**Ceramide species in human Jurkat T cells after bacterial sphingomyelinase treatment**

Sphingomyelinase cleaves the phosphocholine head group from sphingomyelin, leaving ceramide in the membrane. Jurkat T-leukemia cells were exposed to Staphylococcus aureus sphingomyelinase for 3 hours to strip sphingomyelin from their membranes and were compared with untreated cells. The study links this lipid remodelling to altered membrane fluidity and to impaired clustering and chemotactic function of the chemokine receptor CXCR4.

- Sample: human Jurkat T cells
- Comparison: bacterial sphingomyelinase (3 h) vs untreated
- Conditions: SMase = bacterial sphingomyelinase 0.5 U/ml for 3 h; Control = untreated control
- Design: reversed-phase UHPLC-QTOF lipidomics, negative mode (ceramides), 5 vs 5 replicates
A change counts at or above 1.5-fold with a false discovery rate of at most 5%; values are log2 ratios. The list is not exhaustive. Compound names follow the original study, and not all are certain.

Of 19 compounds tested, 4 were higher and 3 lower in “SMase” than in “Control”.

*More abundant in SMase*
- Cer 18:2;O2/16:0 | +1.6, 5/5 agree, q=2e-05
- Cer 18:0;O2/16:0 | +1.1, 5/5 agree, q=0.01
- Cer 18:1;O2/15:0 | +0.9, 5/5 agree, q=0.0009
- Cer 18:1;O2/16:0;O | +0.8, 5/5 agree, q=0.0009

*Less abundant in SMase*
- Cer 18:1;O2/20:0 | -0.9, 5/5 agree, q=0.002
- Cer 18:2;O2/20:0 | -0.6, 5/5 agree, q=0.01
- Cer 18:1;O2/18:0 | -0.6, 5/5 agree, q=0.01

Several ceramides rise, including the sphingadiene species Cer 18:2;O2/16:0, the dihydroceramide Cer 18:0;O2/16:0 and Cer 18:1;O2/15:0. A few species with 18:0 or 20:0 chains fall modestly. The most abundant ceramide, Cer 18:1;O2/16:0, is not among the changed species in these cells.